**CRIP2 (Cysteine-rich protein 2), Macaca mulatta**

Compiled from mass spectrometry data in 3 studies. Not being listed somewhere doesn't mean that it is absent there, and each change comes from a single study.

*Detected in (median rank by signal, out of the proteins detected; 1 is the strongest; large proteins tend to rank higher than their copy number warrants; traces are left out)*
femoral artery  no. 150 of 3500 (1 study)
lung  no. 200 of 6200 (1 study)
femoral vein  no. 220 of 3300 (1 study)
heart  no. 230 of 3300 (1 study)
entorhinal cortex  no. 150 of 1300 (1 study)
frontal pole  no. 480 of 6000 (1 study)
thyroid gland  no. 440 of 5000 (1 study)
superior temporal gyrus  no. 560 of 6000 (1 study)
primary visual cortex  no. 260 of 1200 (1 study)
fallopian tube  no. 590 of 6400 (1 study)
dorsolateral prefrontal cortex  no. 250 of 1100 (1 study)
spleen  no. 650 of 6400 (1 study)
pituitary gland  no. 810 of 7200 (1 study)
hypothalamus  no. 770 of 6100 (1 study)
supramarginal gyrus  no. 810 of 6200 (1 study)
kidney  no. 900 of 5900 (1 study)
hippocampus  no. 900 of 5800 (1 study)
ileocecum  no. 860 of 5300 (1 study)
carotid artery  no. 800 of 4500 (1 study)
adrenal gland  no. 1000 of 7100 (1 study)
skin of back  no. 1000 of 5300 (1 study)
ovary  no. 1000 of 4400 (1 study)
uterus  no. 1100 of 4800 (1 study)
pancreas  no. 1300 of 5300 (1 study)
facial skin  no. 1000 of 3400 (1 study)
cecum  no. 1500 of 6500 (1 study)
liver  no. 1400 of 4900 (1 study)
aortic arch  no. 1500 of 4800 (1 study)
duodenum  no. 2000 of 5900 (1 study)
thymus  no. 2200 of 6800 (1 study)
stomach  no. 2300 of 6600 (1 study)

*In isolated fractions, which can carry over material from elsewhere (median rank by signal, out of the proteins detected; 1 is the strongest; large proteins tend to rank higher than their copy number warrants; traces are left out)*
prefrontal cortex, heat-stable fraction  no. 130 of 1200 (1 study)

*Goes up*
elderly (23-27 years) vs juvenile (3 years) [ovary of female rhesus macaques]: 3.6-fold (n=4)

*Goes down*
elderly (23-27 years) vs juvenile (3 years) [supramarginal gyrus of the brain of female rhesus macaques]: 1.7-fold (n=4)